**Homo sapiens JKAMP (JNK1/MAPK8-associated membrane protein)**

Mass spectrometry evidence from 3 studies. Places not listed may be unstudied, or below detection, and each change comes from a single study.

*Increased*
- WEHI-092 (10 µM, 6 h) vs DMSO [human DLD-1 colorectal cancer cells]: quantified only in WEHI-092 6 h (n=5)
- 10 mM FAC with copper vs untreated [human Huh7 hepatoma cells]: 1.8x (n=4)

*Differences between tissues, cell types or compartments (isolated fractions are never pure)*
- nucleus vs cytosol, resting cells [Homo sapiens CD4+ T cells]: 2.5x higher (n=3)